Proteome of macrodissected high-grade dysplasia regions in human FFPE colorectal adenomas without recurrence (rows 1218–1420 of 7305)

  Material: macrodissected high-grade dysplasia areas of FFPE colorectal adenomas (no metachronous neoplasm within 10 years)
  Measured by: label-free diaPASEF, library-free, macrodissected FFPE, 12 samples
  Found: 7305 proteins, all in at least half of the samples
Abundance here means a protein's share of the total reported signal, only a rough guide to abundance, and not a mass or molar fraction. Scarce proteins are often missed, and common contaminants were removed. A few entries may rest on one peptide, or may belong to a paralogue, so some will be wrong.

{"gene": "UROD", "amount (%)": 0.016, "seen_in": "12/12"}
{"gene": "GMPPA", "amount (%)": 0.016, "seen_in": "12/12"}
{"gene": "ERMP1", "amount (%)": 0.016, "seen_in": "12/12"}
{"gene": "SUCLG1", "amount (%)": 0.016, "seen_in": "12/12"}
{"gene": "COQ8A", "amount (%)": 0.016, "seen_in": "12/12"}
{"gene": "PLGRKT", "amount (%)": 0.016, "seen_in": "12/12"}
{"gene": "UBE2K", "amount (%)": 0.016, "seen_in": "12/12"}
{"gene": "NDUFS5", "amount (%)": 0.016, "seen_in": "12/12"}
{"gene": "CEACAM6", "amount (%)": 0.016, "seen_in": "12/12"}
{"gene": "KCTD12", "amount (%)": 0.016, "seen_in": "12/12"}
{"gene": "MCM6", "amount (%)": 0.016, "seen_in": "12/12"}
{"gene": "SF3A2", "amount (%)": 0.016, "seen_in": "12/12"}
{"gene": "MUC5B", "amount (%)": 0.016, "seen_in": "12/12"}
{"gene": "RTN3", "amount (%)": 0.016, "seen_in": "12/12"}
{"gene": "PUS1", "amount (%)": 0.016, "seen_in": "12/12"}
{"gene": "MRPS23", "amount (%)": 0.016, "seen_in": "12/12"}
{"gene": "SLC3A2", "amount (%)": 0.016, "seen_in": "12/12"}
{"gene": "GGH", "amount (%)": 0.016, "seen_in": "12/12"}
{"gene": "IGHV3-74", "amount (%)": 0.015, "seen_in": "12/12"}
{"gene": "RRAS", "amount (%)": 0.015, "seen_in": "12/12"}
{"gene": "TRAPPC1", "amount (%)": 0.015, "seen_in": "12/12"}
{"gene": "FTSJ3", "amount (%)": 0.015, "seen_in": "12/12"}
{"gene": "TJP2", "amount (%)": 0.015, "seen_in": "12/12"}
{"gene": "TAP1", "amount (%)": 0.015, "seen_in": "12/12"}
{"gene": "CACYBP", "amount (%)": 0.015, "seen_in": "12/12"}
{"gene": "SNU13", "amount (%)": 0.015, "seen_in": "12/12"}
{"gene": "RAB5B", "amount (%)": 0.015, "seen_in": "12/12"}
{"gene": "PML", "amount (%)": 0.015, "seen_in": "12/12"}
{"gene": "FMC1", "amount (%)": 0.015, "seen_in": "12/12"}
{"gene": "CELF1", "amount (%)": 0.015, "seen_in": "12/12"}
{"gene": "ADRM1", "amount (%)": 0.015, "seen_in": "12/12"}
{"gene": "MINK1", "amount (%)": 0.015, "seen_in": "12/12"}
{"gene": "ACTL6A", "amount (%)": 0.015, "seen_in": "12/12"}
{"gene": "LAMC1", "amount (%)": 0.015, "seen_in": "12/12"}
{"gene": "SAR1A", "amount (%)": 0.015, "seen_in": "12/12"}
{"gene": "TPCN1", "amount (%)": 0.015, "seen_in": "12/12"}
{"gene": "SNRPD1", "amount (%)": 0.015, "seen_in": "12/12"}
{"gene": "CNP", "amount (%)": 0.015, "seen_in": "12/12"}
{"gene": "SLC25A10", "amount (%)": 0.015, "seen_in": "12/12"}
{"gene": "HSPBP1", "amount (%)": 0.015, "seen_in": "12/12"}
{"gene": "PRG2", "amount (%)": 0.015, "seen_in": "11/12"}
{"gene": "ECHS1", "amount (%)": 0.015, "seen_in": "12/12"}
{"gene": "ALYREF", "amount (%)": 0.015, "seen_in": "12/12"}
{"gene": "LLGL2", "amount (%)": 0.015, "seen_in": "12/12"}
{"gene": "CARMIL1", "amount (%)": 0.015, "seen_in": "12/12"}
{"gene": "SMAP1", "amount (%)": 0.015, "seen_in": "12/12"}
{"gene": "CSNK2A1", "amount (%)": 0.015, "seen_in": "12/12"}
{"gene": "PPCS", "amount (%)": 0.015, "seen_in": "12/12"}
{"gene": "AMBP", "amount (%)": 0.015, "seen_in": "12/12"}
{"gene": "XPO1", "amount (%)": 0.015, "seen_in": "12/12"}
{"gene": "DUSP23", "amount (%)": 0.015, "seen_in": "12/12"}
{"gene": "EPHX2", "amount (%)": 0.015, "seen_in": "12/12"}
{"gene": "CASK", "amount (%)": 0.015, "seen_in": "12/12"}
{"gene": "NIT1", "amount (%)": 0.015, "seen_in": "12/12"}
{"gene": "IL18", "amount (%)": 0.015, "seen_in": "12/12"}
{"gene": "CTSC", "amount (%)": 0.015, "seen_in": "12/12"}
{"gene": "GLRX3", "amount (%)": 0.015, "seen_in": "12/12"}
{"gene": "ALOX5AP", "amount (%)": 0.015, "seen_in": "12/12"}
{"gene": "PRKAA1", "amount (%)": 0.015, "seen_in": "12/12"}
{"gene": "NDRG2", "amount (%)": 0.015, "seen_in": "12/12"}
{"gene": "DERA", "amount (%)": 0.015, "seen_in": "12/12"}
{"gene": "RAB10", "amount (%)": 0.015, "seen_in": "12/12"}
{"gene": "ABHD16A", "amount (%)": 0.015, "seen_in": "12/12"}
{"gene": "RPL5", "amount (%)": 0.015, "seen_in": "12/12"}
{"gene": "BDH2", "amount (%)": 0.015, "seen_in": "12/12"}
{"gene": "NSUN2", "amount (%)": 0.015, "seen_in": "12/12"}
{"gene": "WDR43", "amount (%)": 0.015, "seen_in": "12/12"}
{"gene": "DGLUCY", "amount (%)": 0.015, "seen_in": "12/12"}
{"gene": "CARHSP1", "amount (%)": 0.015, "seen_in": "12/12"}
{"gene": "RPL3", "amount (%)": 0.015, "seen_in": "12/12"}
{"gene": "CUTA", "amount (%)": 0.015, "seen_in": "12/12"}
{"gene": "ITGB1", "amount (%)": 0.015, "seen_in": "12/12"}
{"gene": "MYO6", "amount (%)": 0.015, "seen_in": "12/12"}
{"gene": "KIAA1217", "amount (%)": 0.015, "seen_in": "12/12"}
{"gene": "SF3A3", "amount (%)": 0.015, "seen_in": "12/12"}
{"gene": "SKP1", "amount (%)": 0.015, "seen_in": "12/12"}
{"gene": "RAVER1", "amount (%)": 0.015, "seen_in": "12/12"}
{"gene": "TMEM43", "amount (%)": 0.015, "seen_in": "12/12"}
{"gene": "CA2", "amount (%)": 0.015, "seen_in": "12/12"}
{"gene": "MCM3", "amount (%)": 0.015, "seen_in": "12/12"}
{"gene": "ALDOC", "amount (%)": 0.015, "seen_in": "12/12"}
{"gene": "LRRFIP1", "amount (%)": 0.015, "seen_in": "12/12"}
{"gene": "PSMD9", "amount (%)": 0.015, "seen_in": "12/12"}
{"gene": "FIS1", "amount (%)": 0.015, "seen_in": "12/12"}
{"gene": "PALLD", "amount (%)": 0.015, "seen_in": "12/12"}
{"gene": "RAB5A", "amount (%)": 0.015, "seen_in": "12/12"}
{"gene": "NDUFB8", "amount (%)": 0.015, "seen_in": "12/12"}
{"gene": "KCNH3", "amount (%)": 0.015, "seen_in": "12/12"}
{"gene": "SLC7A5", "amount (%)": 0.015, "seen_in": "12/12"}
{"gene": "SEC24C", "amount (%)": 0.015, "seen_in": "12/12"}
{"gene": "ACTR1A", "amount (%)": 0.015, "seen_in": "12/12"}
{"gene": "NUP98", "amount (%)": 0.015, "seen_in": "12/12"}
{"gene": "GRHPR", "amount (%)": 0.015, "seen_in": "12/12"}
{"gene": "CD99", "amount (%)": 0.015, "seen_in": "12/12"}
{"gene": "ARFGAP2", "amount (%)": 0.015, "seen_in": "12/12"}
{"gene": "MRPL47", "amount (%)": 0.014, "seen_in": "12/12"}
{"gene": "WIPF2", "amount (%)": 0.014, "seen_in": "12/12"}
{"gene": "PON2", "amount (%)": 0.014, "seen_in": "12/12"}
{"gene": "DENND4C", "amount (%)": 0.014, "seen_in": "12/12"}
{"gene": "SARS1", "amount (%)": 0.014, "seen_in": "12/12"}
{"gene": "CPT2", "amount (%)": 0.014, "seen_in": "12/12"}
{"gene": "PAFAH1B1", "amount (%)": 0.014, "seen_in": "12/12"}
{"gene": "PRPF8", "amount (%)": 0.014, "seen_in": "12/12"}
{"gene": "NUP210", "amount (%)": 0.014, "seen_in": "12/12"}
{"gene": "FKBP1A", "amount (%)": 0.014, "seen_in": "12/12"}
{"gene": "MYO7B", "amount (%)": 0.014, "seen_in": "12/12"}
{"gene": "CASP3", "amount (%)": 0.014, "seen_in": "12/12"}
{"gene": "ACLY", "amount (%)": 0.014, "seen_in": "12/12"}
{"gene": "RPL14", "amount (%)": 0.014, "seen_in": "12/12"}
{"gene": "SELENOF", "amount (%)": 0.014, "seen_in": "12/12"}
{"gene": "OSGEP", "amount (%)": 0.014, "seen_in": "12/12"}
{"gene": "IGFBP7", "amount (%)": 0.014, "seen_in": "12/12"}
{"gene": "GLOD4", "amount (%)": 0.014, "seen_in": "12/12"}
{"gene": "PACS1", "amount (%)": 0.014, "seen_in": "12/12"}
{"gene": "DAB2IP", "amount (%)": 0.014, "seen_in": "12/12"}
{"gene": "PFKFB2", "amount (%)": 0.014, "seen_in": "12/12"}
{"gene": "PEA15", "amount (%)": 0.014, "seen_in": "12/12"}
{"gene": "GOLM2", "amount (%)": 0.014, "seen_in": "12/12"}
{"gene": "TXNDC17", "amount (%)": 0.014, "seen_in": "12/12"}
{"gene": "APMAP", "amount (%)": 0.014, "seen_in": "12/12"}
{"gene": "PPP1CB", "amount (%)": 0.014, "seen_in": "12/12"}
{"gene": "SON", "amount (%)": 0.014, "seen_in": "12/12"}
{"gene": "RPL35", "amount (%)": 0.014, "seen_in": "12/12"}
{"gene": "NOLC1", "amount (%)": 0.014, "seen_in": "12/12"}
{"gene": "BOLA2", "amount (%)": 0.014, "seen_in": "12/12"}
{"gene": "TSG101", "amount (%)": 0.014, "seen_in": "12/12"}
{"gene": "SRP14", "amount (%)": 0.014, "seen_in": "12/12"}
{"gene": "MVD", "amount (%)": 0.014, "seen_in": "12/12"}
{"gene": "IQGAP2", "amount (%)": 0.014, "seen_in": "12/12"}
{"gene": "MYL6B", "amount (%)": 0.014, "seen_in": "12/12"}
{"gene": "DDI2", "amount (%)": 0.014, "seen_in": "12/12"}
{"gene": "SNRNP200", "amount (%)": 0.014, "seen_in": "12/12"}
{"gene": "SNRPB2", "amount (%)": 0.014, "seen_in": "12/12"}
{"gene": "LAMP1", "amount (%)": 0.014, "seen_in": "12/12"}
{"gene": "AKAP1", "amount (%)": 0.014, "seen_in": "12/12"}
{"gene": "NDUFS7", "amount (%)": 0.014, "seen_in": "12/12"}
{"gene": "AFDN", "amount (%)": 0.014, "seen_in": "12/12"}
{"gene": "ASAH1", "amount (%)": 0.014, "seen_in": "12/12"}
{"gene": "MYADM", "amount (%)": 0.014, "seen_in": "12/12"}
{"gene": "STX4", "amount (%)": 0.014, "seen_in": "12/12"}
{"gene": "SNTB1", "amount (%)": 0.014, "seen_in": "12/12"}
{"gene": "SMARCA5", "amount (%)": 0.014, "seen_in": "12/12"}
{"gene": "PSMA2", "amount (%)": 0.014, "seen_in": "12/12"}
{"gene": "DYNLRB1", "amount (%)": 0.014, "seen_in": "12/12"}
{"gene": "INF2", "amount (%)": 0.014, "seen_in": "12/12"}
{"gene": "SERPING1", "amount (%)": 0.014, "seen_in": "12/12"}
{"gene": "FAF2", "amount (%)": 0.014, "seen_in": "12/12"}
{"gene": "MRPL37", "amount (%)": 0.014, "seen_in": "12/12"}
{"gene": "TMSB10", "amount (%)": 0.014, "seen_in": "12/12"}
{"gene": "SERPINA3", "amount (%)": 0.014, "seen_in": "12/12"}
{"gene": "COQ5", "amount (%)": 0.014, "seen_in": "12/12"}
{"gene": "FOXK1", "amount (%)": 0.014, "seen_in": "12/12"}
{"gene": "GNAQ", "amount (%)": 0.014, "seen_in": "12/12"}
{"gene": "PAXX", "amount (%)": 0.014, "seen_in": "12/12"}
{"gene": "SPCS3", "amount (%)": 0.014, "seen_in": "12/12"}
{"gene": "SAMM50", "amount (%)": 0.014, "seen_in": "12/12"}
{"gene": "PEPD", "amount (%)": 0.014, "seen_in": "12/12"}
{"gene": "DRG1", "amount (%)": 0.014, "seen_in": "12/12"}
{"gene": "MRPS22", "amount (%)": 0.014, "seen_in": "12/12"}
{"gene": "RPS26", "amount (%)": 0.014, "seen_in": "12/12"}
{"gene": "SSB", "amount (%)": 0.014, "seen_in": "12/12"}
{"gene": "PLXNB2", "amount (%)": 0.014, "seen_in": "12/12"}
{"gene": "ATP6V0A1", "amount (%)": 0.014, "seen_in": "12/12"}
{"gene": "EIF4G2", "amount (%)": 0.014, "seen_in": "12/12"}
{"gene": "NCSTN", "amount (%)": 0.014, "seen_in": "12/12"}
{"gene": "HSPA2", "amount (%)": 0.014, "seen_in": "12/12"}
{"gene": "CD2AP", "amount (%)": 0.014, "seen_in": "12/12"}
{"gene": "GNL1", "amount (%)": 0.014, "seen_in": "12/12"}
{"gene": "SCFD1", "amount (%)": 0.014, "seen_in": "12/12"}
{"gene": "JPT2", "amount (%)": 0.014, "seen_in": "12/12"}
{"gene": "POLR2E", "amount (%)": 0.014, "seen_in": "12/12"}
{"gene": "MICAL1", "amount (%)": 0.014, "seen_in": "12/12"}
{"gene": "ARHGEF7", "amount (%)": 0.014, "seen_in": "12/12"}
{"gene": "C4A", "amount (%)": 0.014, "seen_in": "12/12"}
{"gene": "FN3KRP", "amount (%)": 0.014, "seen_in": "12/12"}
{"gene": "SMARCC2", "amount (%)": 0.014, "seen_in": "12/12"}
{"gene": "EIF3K", "amount (%)": 0.014, "seen_in": "12/12"}
{"gene": "ATP6V0D1", "amount (%)": 0.014, "seen_in": "12/12"}
{"gene": "APOA4", "amount (%)": 0.014, "seen_in": "12/12"}
{"gene": "RDH14", "amount (%)": 0.014, "seen_in": "12/12"}
{"gene": "CDC5L", "amount (%)": 0.014, "seen_in": "12/12"}
{"gene": "PPM1G", "amount (%)": 0.014, "seen_in": "12/12"}
{"gene": "SEPTIN8", "amount (%)": 0.014, "seen_in": "12/12"}
{"gene": "MAP1S", "amount (%)": 0.014, "seen_in": "12/12"}
{"gene": "NARS1", "amount (%)": 0.014, "seen_in": "12/12"}
{"gene": "LTF", "amount (%)": 0.014, "seen_in": "12/12"}
{"gene": "MRPL58", "amount (%)": 0.013, "seen_in": "12/12"}
{"gene": "HIP1R", "amount (%)": 0.013, "seen_in": "12/12"}
{"gene": "MRPS24", "amount (%)": 0.013, "seen_in": "12/12"}
{"gene": "TMOD3", "amount (%)": 0.013, "seen_in": "12/12"}
{"gene": "MTPN", "amount (%)": 0.013, "seen_in": "12/12"}
{"gene": "UBXN1", "amount (%)": 0.013, "seen_in": "12/12"}
{"gene": "CD9", "amount (%)": 0.013, "seen_in": "12/12"}
{"gene": "PLAA", "amount (%)": 0.013, "seen_in": "12/12"}
{"gene": "TAX1BP3", "amount (%)": 0.013, "seen_in": "12/12"}
{"gene": "NUDC", "amount (%)": 0.013, "seen_in": "12/12"}
{"gene": "UGT2B17", "amount (%)": 0.013, "seen_in": "11/12"}
{"gene": "PPP1R7", "amount (%)": 0.013, "seen_in": "12/12"}
{"gene": "PLD3", "amount (%)": 0.013, "seen_in": "12/12"}
{"gene": "PRPSAP2", "amount (%)": 0.013, "seen_in": "12/12"}
{"gene": "NUMB", "amount (%)": 0.013, "seen_in": "12/12"}
{"gene": "ATP5IF1", "amount (%)": 0.013, "seen_in": "12/12"}
{"gene": "COA3", "amount (%)": 0.013, "seen_in": "12/12"}